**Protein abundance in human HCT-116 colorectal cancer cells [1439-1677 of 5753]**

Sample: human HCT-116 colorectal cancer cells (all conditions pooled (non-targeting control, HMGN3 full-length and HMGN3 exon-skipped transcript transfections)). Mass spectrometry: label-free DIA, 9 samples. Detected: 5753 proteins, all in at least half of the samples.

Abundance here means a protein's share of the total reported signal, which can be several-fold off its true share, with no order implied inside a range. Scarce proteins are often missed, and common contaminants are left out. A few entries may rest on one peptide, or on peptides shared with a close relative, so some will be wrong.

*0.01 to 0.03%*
ABHD11; ACSF3; ACSL4; AK1; AK4; AKR1A1; AKR1B1; ANP32E; ARHGAP18; ARPC1B; ASH2L; ATAD3A; ATP6V1C1; BCAS2; BOLA2B.
BPNT1; BZW2; C16orf89; CAVIN3; CHERP; CLIC4; CLPX; CLUH; CPNE1; CRKL; CSNK1D; CSTF2T; CSTF3; CTBP2; DAG1.
DCAF13; DDX56; DHRS7; DHX16; DNAJC9; EIF2A; EIF2AK2; EIF2S3; EIF3C; EIF3J; EIF3M; FBXO22; FIP1L1; FOSL1; FOXK1.
FOXK2; GAPVD1; GATAD2B; GEMIN4; GIGYF2; GNAS; GNL1; GSN; GTF2F1; HDLBP; HMOX1; IGF2R; IMPDH1; IST1; KPNA6.
LRRFIP1; LSG1; LYPLAL1; MANF; MARCKS; MCMBP; MLEC; MLF2; MRPL1; MRPL15; MRPL17; MRPL47; MRPS23; MRPS30; MTCH2.
MTPN; MYO6; NAP1L1; NCBP1; NCOA5; NDUFB10; NLN; NOP53; NSUN5; NUP153; NUP54; OGFR; PAPOLA; PHLDA2; PIP4K2A.
PMM2; POLR2L; PPCS; PSPH; PTRH2; RAD23A; RAE1; RALB; RBM10; RCL1; RDH11; RPRD1B; RPS27L; SAP30BP; SART1.
SCFD1; SEC16A; SERPINB1; SIN3A; SLC25A11; SMS; SMU1; SNRPD1; SRSF5; SUPT5H; TIMM50; TLR3; TM9SF4; TMEM70; TMUB1.
TPP1; TSSC4; TTN; UBE2O; UBE2S; UBXN1; UGGT1; UMPS; USP11; USP39; VMA21; WDR74; XPO5; YME1L1; YTHDF3.
ZC3HAV1; ZNF185.

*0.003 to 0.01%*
ADNP; ADSL; AGFG1; AIP; ARFIP1; ARL6IP1; BAX; BAZ1B; BID; CENPV; CHAF1B; CHMP2B; CHP1.
CISD2; CYRIB; DDX24; DDX50; EGFR; ENO2; EPCAM; ERAL1; ESRP1; ESYT2; FAM162A; GNB2; GTSF1.
HADH; HINT2; HPRT1; HSD17B11; ISOC1; IWS1; LAMTOR1; LEMD2; LRBA; LYPLA2; MAPK1; MRPL39; MRPL44.
MYO1B; NDUFS7; NDUFV1; NECTIN2; NFKB2; NGDN; NKTR; NMD3; NOC3L; NOC4L; NTMT1; NUP133; NUP205.
OXCT1; OXSR1; PAF1; PAXX; PDXDC1; PELP1; PFDN4; PFKL; POLDIP3; POLE3; POP1; PPP1R9B; PPP4C.
PREP; PTPN11; PYM1; QDPR; RAB13; RBM28; RFC3; RPA2; SCRIB; SEC23A; SERPINB5; SLC25A4; SMARCA4.
SNX2; SPATS2; STAU1; SUCLG2; TFB1M; TMEM11; TMEM123; TMOD3; TRIP13; TRIR; TRMT1; TSG101; TST.
UBA6; UBE2N; UBE2T; UCHL3; UNC45A; UQCRB; USF3; VAMP3; ZNF12; ZNF326; ZPR1.